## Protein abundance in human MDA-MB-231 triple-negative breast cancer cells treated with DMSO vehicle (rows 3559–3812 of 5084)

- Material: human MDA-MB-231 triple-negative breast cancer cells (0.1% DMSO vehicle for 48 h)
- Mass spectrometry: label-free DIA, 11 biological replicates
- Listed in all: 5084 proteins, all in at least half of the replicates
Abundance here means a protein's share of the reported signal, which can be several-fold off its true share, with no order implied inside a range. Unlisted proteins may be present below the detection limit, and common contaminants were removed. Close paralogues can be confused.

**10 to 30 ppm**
Gene	Protein id	Name
AAGAB	Q6PD74	Alpha- and gamma-adaptin-binding protein p34
ACTR10	Q9NZ32	Actin-related protein 10
ADGRF5	Q8IZF2	Adhesion G protein-coupled receptor F5
AGO3	Q9H9G7	Protein argonaute-3
AKT1	P31749	RAC-alpha serine/threonine-protein kinase
AMFR	Q9UKV5	E3 ubiquitin-protein ligase AMFR
ANK3	Q12955	Ankyrin-3
ANKRD13A	Q8IZ07	Ankyrin repeat domain-containing protein 13A
ANO6	Q4KMQ2	Anoctamin-6
ARAF	P10398	Serine/threonine-protein kinase A-Raf
ARAP1	Q96P48	Arf-GAP with Rho-GAP domain, ANK repeat and PH domain-containing protein 1
ARFGEF1	Q9Y6D6	Brefeldin A-inhibited guanine nucleotide-exchange protein 1
ARGLU1	Q9NWB6	Arginine and glutamate-rich protein 1
ARHGDIB	P52566	Rho GDP-dissociation inhibitor 2
ARHGEF10	O15013	Rho guanine nucleotide exchange factor 10
ARIH2	O95376	E3 ubiquitin-protein ligase ARIH2
ARMC9	Q7Z3E5	LisH domain-containing protein ARMC9
ARMCX3	Q9UH62	Armadillo repeat-containing X-linked protein 3
ATP5IF1	Q9UII2	ATPase inhibitor, mitochondrial
ATR	Q13535	Serine/threonine-protein kinase ATR
ATXN2	Q99700	Ataxin-2
BABAM1	Q9NWV8	BRISC and BRCA1-A complex member 1
BET1	O15155	BET1 homolog
BNIP2	Q12982	BCL2/adenovirus E1B 19 kDa protein-interacting protein 2
BRD3	Q15059	Bromodomain-containing protein 3
BTAF1	O14981	TATA-binding protein-associated factor 172
BUB1B	O60566	Mitotic checkpoint serine/threonine-protein kinase BUB1 beta
C11orf54	Q9H0W9	Ester hydrolase C11orf54
CANT1	Q8WVQ1	Soluble calcium-activated nucleotidase 1
CARD19	Q96LW7	Caspase recruitment domain-containing protein 19
CCDC86	Q9H6F5	Coiled-coil domain-containing protein 86
CDC123	O75794	Translation initiation factor eIF2 assembly protein
CDC20	Q12834	Cell division cycle protein 20 homolog
CDK12	Q9NYV4	Cyclin-dependent kinase 12
CENPF	P49454	Centromere protein F
CEP170B	Q9Y4F5	Centrosomal protein of 170 kDa protein B
CGAS	Q8N884	Cyclic GMP-AMP synthase
CHAF1B	Q13112	Chromatin assembly factor 1 subunit B
CHCHD6	Q9BRQ6	MICOS complex subunit MIC25
CHMP6	Q96FZ7	Charged multivesicular body protein 6
CHURC1	Q8WUH1	Protein Churchill
CISD1	Q9NZ45	CDGSH iron-sulfur domain-containing protein 1
COG4	Q9H9E3	Conserved oligomeric Golgi complex subunit 4
COL6A1	P12109	Collagen alpha-1(VI) chain
CYBC1	Q9BQA9	Cytochrome b-245 chaperone 1
DCAF1	Q9Y4B6	DDB1- and CUL4-associated factor 1
DNTTIP1	Q9H147	Deoxynucleotidyltransferase terminal-interacting protein 1
DPM3	Q9P2X0	Dolichol-phosphate mannosyltransferase subunit 3
DUSP23	Q9BVJ7	Dual specificity protein phosphatase 23
DVL1	O14640	Segment polarity protein dishevelled homolog DVL-1
DYRK1B	Q9Y463	Dual specificity tyrosine-phosphorylation-regulated kinase 1B
EHBP1L1	Q8N3D4	EH domain-binding protein 1-like protein 1
EHMT2	Q96KQ7	Histone-lysine N-methyltransferase EHMT2
EIF1	P41567	Eukaryotic translation initiation factor 1
EIF1AD	Q8N9N8	Probable RNA-binding protein EIF1AD
ELF1	P32519	ETS-related transcription factor Elf-1
EMP3	P54852	Epithelial membrane protein 3
ENG	P17813	Endoglin
EP300	Q09472	Histone acetyltransferase p300
EPS15	P42566	Epidermal growth factor receptor substrate 15
EPS8	Q12929	Epidermal growth factor receptor kinase substrate 8
ESF1	Q9H501	ESF1 homolog
EXOC7	Q9UPT5	Exocyst complex component 7
EXOG	Q9Y2C4	Nuclease EXOG, mitochondrial
FADS3	Q9Y5Q0	Fatty acid desaturase 3
FAM107B	Q9H098	Protein FAM107B
FAM241A	Q8N8J7	Uncharacterized protein FAM241A
FAS	P25445	Tumor necrosis factor receptor superfamily member 6
FASTKD5	Q7L8L6	FAST kinase domain-containing protein 5, mitochondrial
FKBP7	Q9Y680	Peptidyl-prolyl cis-trans isomerase FKBP7
FYTTD1	Q96QD9	UAP56-interacting factor
GBP2	P32456	Guanylate-binding protein 2
GIPC1	O14908	PDZ domain-containing protein GIPC1
GMPR	P36959	GMP reductase 1
GNPAT	O15228	Dihydroxyacetone phosphate acyltransferase
GPT2	Q8TD30	Alanine aminotransferase 2
GSE1	Q14687	Genetic suppressor element 1
GSK3A	P49840	Glycogen synthase kinase-3 alpha
GSTZ1	O43708	Maleylacetoacetate isomerase
GTF3C3	Q9Y5Q9	General transcription factor 3C polypeptide 3
GTPBP6	O43824	Putative GTP-binding protein 6
H1-0	P07305	Histone H1.0
HDHD2	Q9H0R4	Haloacid dehalogenase-like hydrolase domain-containing protein 2
HS1BP3	Q53T59	HCLS1-binding protein 3
HYPK	Q9NX55	Huntingtin-interacting protein K
IAH1	Q2TAA2	Isoamyl acetate-hydrolyzing esterase 1 homolog
IBA57	Q5T440	Iron-sulfur cluster assembly factor IBA57, mitochondrial
IFRD2	Q12894	Interferon-related developmental regulator 2
IFT25	Q9Y547	Intraflagellar transport protein 25 homolog
INTS1	Q8N201	Integrator complex subunit 1
IREB2	P48200	Iron-responsive element-binding protein 2
ITGB3	P05106	Integrin beta-3
KAT7	O95251	Histone acetyltransferase KAT7
KCMF1	Q9P0J7	E3 ubiquitin-protein ligase KCMF1
KDELR3	O43731	ER lumen protein-retaining receptor 3
KIDINS220	Q9ULH0	Kinase D-interacting substrate of 220 kDa
KIF11	P52732	Kinesin-like protein KIF11
KIF1B	O60333	Kinesin-like protein KIF1B
KIFBP	Q96EK5	KIF-binding protein
KTI12	Q96EK9	Protein KTI12 homolog
LAMTOR3	Q9UHA4	Ragulator complex protein LAMTOR3
LANCL2	Q9NS86	LanC-like protein 2
LIMS3/LIMS4	P0CW19	LIM and senescent cell antigen-like-containing domain protein 3
LRRC41	Q15345	Leucine-rich repeat-containing protein 41
LRRC8A	Q8IWT6	Volume-regulated anion channel subunit LRRC8A
LZTFL1	Q9NQ48	Leucine zipper transcription factor-like protein 1
MAD1L1	Q9Y6D9	Mitotic spindle assembly checkpoint protein MAD1
MAP3K2	Q9Y2U5	Mitogen-activated protein kinase kinase kinase 2
MCAT	Q8IVS2	Malonyl-CoA-acyl carrier protein transacylase, mitochondrial
MEAK7	Q6P9B6	MTOR-associated protein MEAK7
MECP2	P51608	Methyl-CpG-binding protein 2
MED20	Q9H944	Mediator of RNA polymerase II transcription subunit 20
MED23	Q9ULK4	Mediator of RNA polymerase II transcription subunit 23
MED27	Q6P2C8	Mediator of RNA polymerase II transcription subunit 27
MEF2A	Q02078	Myocyte-specific enhancer factor 2A
MEPCE	Q7L2J0	7SK snRNA methylphosphate capping enzyme
MFF	Q9GZY8	Mitochondrial fission factor
MGME1	Q9BQP7	Mitochondrial genome maintenance exonuclease 1
MLLT1	Q03111	Protein ENL
MOB4	Q9Y3A3	MOB-like protein phocein
MRPS11	P82912	Small ribosomal subunit protein uS11m
MTFP1	Q9UDX5	Mitochondrial fission process protein 1
MTMR2	Q13614	Phosphatidylinositol-3,5-bisphosphate 3-phosphatase MTMR2
MYO6	Q9UM54	Unconventional myosin-VI
NBN	O60934	Nibrin
NECTIN1	Q15223	Nectin-1
NEDD1	Q8NHV4	Protein NEDD1
NF1	P21359	Neurofibromin
NGDN	Q8NEJ9	Neuroguidin
NHSL3	Q9P206	NHS-like protein 3
NMI	Q13287	N-myc-interactor
NMNAT1	Q9HAN9	Nicotinamide/nicotinic acid mononucleotide adenylyltransferase 1
NOC3L	Q8WTT2	Nucleolar complex protein 3 homolog
NQO2	P16083	Ribosyldihydronicotinamide dehydrogenase [quinone]
NR2C2AP	Q86WQ0	Nuclear receptor 2C2-associated protein
OCIAD2	Q56VL3	OCIA domain-containing protein 2
OSGEPL1	Q9H4B0	tRNA N6-adenosine threonylcarbamoyltransferase, mitochondrial
OXSM	Q9NWU1	3-oxoacyl-[acyl-carrier-protein] synthase, mitochondrial
PARP14	Q460N5	Protein mono-ADP-ribosyltransferase PARP14
PAWR	Q96IZ0	PRKC apoptosis WT1 regulator protein
PAXX	Q9BUH6	Protein PAXX
PBXIP1	Q96AQ6	Pre-B-cell leukemia transcription factor-interacting protein 1
PCCB	P05166	Propionyl-CoA carboxylase beta chain, mitochondrial
PCID2	Q5JVF3	PCI domain-containing protein 2
PDIA5	Q14554	Protein disulfide-isomerase A5
PFKFB3	Q16875	6-phosphofructo-2-kinase/fructose-2,6-bisphosphatase 3
PHIP	Q8WWQ0	PH-interacting protein
PHLDB1	Q86UU1	Pleckstrin homology-like domain family B member 1
PIK3C2A	O00443	Phosphatidylinositol 4-phosphate 3-kinase C2 domain-containing subunit alpha
PIK3C3	Q8NEB9	Phosphatidylinositol 3-kinase catalytic subunit type 3
PIN4	Q9Y237	Peptidyl-prolyl cis-trans isomerase NIMA-interacting 4
PIP5K1A	Q99755	Phosphatidylinositol 4-phosphate 5-kinase type-1 alpha
PLEKHA2	Q9HB19	Pleckstrin homology domain-containing family A member 2
PLEKHF2	Q9H8W4	Pleckstrin homology domain-containing family F member 2
PNPLA6	Q8IY17	Patatin-like phospholipase domain-containing protein 6
POGZ	Q7Z3K3	Pogo transposable element with ZNF domain
POP7	O75817	Ribonuclease P protein subunit p20
POU2F1	P14859	POU domain, class 2, transcription factor 1
PPHLN1	Q8NEY8	Periphilin-1
PRPF39	Q86UA1	Pre-mRNA-processing factor 39
PSMD10	O75832	26S proteasome non-ATPase regulatory subunit 10
PTCD2	Q8WV60	Pentatricopeptide repeat-containing protein 2, mitochondrial
PTPRG	P23470	Receptor-type tyrosine-protein phosphatase gamma
QSOX2	Q6ZRP7	Sulfhydryl oxidase 2
RAB12	Q6IQ22	Ras-related protein Rab-12
RABEPK	Q7Z6M1	Rab9 effector protein with kelch motifs
RABGGTB	P53611	Geranylgeranyl transferase type-2 subunit beta
RANBP9	Q96S59	Ran-binding protein 9
RARS2	Q5T160	Probable arginine--tRNA ligase, mitochondrial
RASA3	Q14644	Ras GTPase-activating protein 3
RB1	P06400	Retinoblastoma-associated protein
RBBP5	Q15291	Retinoblastoma-binding protein 5
RBM27	Q9P2N5	RNA-binding protein 27
RBPMS	Q93062	RNA-binding protein with multiple splicing
RCN2	Q14257	Reticulocalbin-2
REPS1	Q96D71	RalBP1-associated Eps domain-containing protein 1
RNF14	Q9UBS8	E3 ubiquitin-protein ligase RNF14
RNF185	Q96GF1	E3 ubiquitin-protein ligase RNF185
RNF5	Q99942	E3 ubiquitin-protein ligase RNF5
ROCK1	Q13464	Rho-associated protein kinase 1
RPAP1	Q9BWH6	RNA polymerase II-associated protein 1
RPL22L1	Q6P5R6	Ribosomal protein eL22-like
RPL26L1	Q9UNX3	Ribosomal protein uL24-like
RPP14	O95059	Ribonuclease P protein subunit p14
RPP40	O75818	Ribonuclease P protein subunit p40
RSRC2	Q7L4I2	Arginine/serine-rich coiled-coil protein 2
RTN1	Q16799	Reticulon-1
RWDD4	Q6NW29	RWD domain-containing protein 4
SAMD9	Q5K651	Sterile alpha motif domain-containing protein 9
SAP30	O75446	Histone deacetylase complex subunit SAP30
SCYL2	Q6P3W7	SCY1-like protein 2
SDHD	O14521	Succinate dehydrogenase [ubiquinone] cytochrome b small subunit, mitochondrial
SEL1L	Q9UBV2	Protein sel-1 homolog 1
SEMA4B	Q9NPR2	Semaphorin-4B
SGTB	Q96EQ0	Small glutamine-rich tetratricopeptide repeat-containing protein beta
SH3BP4	Q9P0V3	SH3 domain-binding protein 4
SIRPA	P78324	Tyrosine-protein phosphatase non-receptor type substrate 1
SKIC3	Q6PGP7	Superkiller complex protein 3
SLC11A2	P49281	Natural resistance-associated macrophage protein 2
SLC25A20	O43772	Mitochondrial carnitine/acylcarnitine carrier protein
SLC33A1	O00400	Acetyl-coenzyme A transporter 1
SLC35E1	Q96K37	Solute carrier family 35 member E1
SLC38A1	Q9H2H9	Sodium-coupled neutral amino acid symporter 1
SLC4A7	Q9Y6M7	Sodium bicarbonate cotransporter 3
SMAD1	Q15797	Mothers against decapentaplegic homolog 1
SMARCAD1	Q9H4L7	SWI/SNF-related matrix-associated actin-dependent regulator of chromatin subfamily A containing DEAD/H box 1
SMPD1	P17405	Sphingomyelin phosphodiesterase
SNUPN	O95149	Snurportin-1
SPG21	Q9NZD8	Maspardin
SRGAP2	O75044	SLIT-ROBO Rho GTPase-activating protein 2
STAT2	P52630	Signal transducer and activator of transcription 2
STX18	Q9P2W9	Syntaxin-18
SUPV3L1	Q8IYB8	ATP-dependent RNA helicase SUPV3L1, mitochondrial
TAF15	Q92804	TATA-binding protein-associated factor 2N
TBC1D13	Q9NVG8	TBC1 domain family member 13
TBC1D23	Q9NUY8	TBC1 domain family member 23
TBC1D9B	Q66K14	TBC1 domain family member 9B
TBCEL	Q5QJ74	Tubulin-specific chaperone cofactor E-like protein
TBK1	Q9UHD2	Serine/threonine-protein kinase TBK1
TCEAL5/TCEAL6/TCEAL3	Q5H9L2	Transcription elongation factor A protein-like 5
THG1L	Q9NWX6	Probable tRNA(His) guanylyltransferase
THOC7	Q6I9Y2	THO complex subunit 7
TIGAR	Q9NQ88	Fructose-2,6-bisphosphatase TIGAR
TK1	P04183	Thymidine kinase, cytosolic
TMED3	Q9Y3Q3	Transmembrane emp24 domain-containing protein 3
TMEM181	Q9P2C4	Transmembrane protein 181
TNPO2	O14787	Transportin-2
TOM1	O60784	Target of Myb1 membrane trafficking protein
TOX4	O94842	TOX high mobility group box family member 4
TP53	P04637	Cellular tumor antigen p53
TP53RK	Q96S44	EKC/KEOPS complex subunit TP53RK
TRABD	Q9H4I3	TraB domain-containing protein
TRAFD1	O14545	TRAF-type zinc finger domain-containing protein 1
TRIM26	Q12899	Tripartite motif-containing protein 26
TRIM56	Q9BRZ2	E3 ubiquitin-protein ligase TRIM56
TRIP12	Q14669	E3 ubiquitin-protein ligase TRIP12
TRMT6	Q9UJA5	tRNA (adenine(58)-N(1))-methyltransferase non-catalytic subunit TRM6
TRNT1	Q96Q11	CCA tRNA nucleotidyltransferase 1, mitochondrial
TSPAN31	Q12999	Tetraspanin-31
TTC27	Q6P3X3	Tetratricopeptide repeat protein 27
UBE2G2	P60604	Ubiquitin-conjugating enzyme E2 G2
UBE2S	Q16763	Ubiquitin-conjugating enzyme E2 S
UBQLN4	Q9NRR5	Ubiquilin-4
URB2	Q14146	Unhealthy ribosome biogenesis protein 2 homolog
VPS35L	Q7Z3J2	VPS35 endosomal protein-sorting factor-like
VPS53	Q5VIR6	Vacuolar protein sorting-associated protein 53 homolog
WASH3P/WASH2P	C4AMC7	Putative WAS protein family homolog 3
WASHC2A	Q641Q2	WASH complex subunit 2A
WDR55	Q9H6Y2	WD repeat-containing protein 55
WIZ	O95785	Protein Wiz
WRAP53	Q9BUR4	Telomerase Cajal body protein 1
ZC3HC1	Q86WB0	Zinc finger C3HC-type protein 1
ZFP36L1	Q07352	mRNA decay activator protein ZFP36L1
ZFP36L2	P47974	mRNA decay activator protein ZFP36L2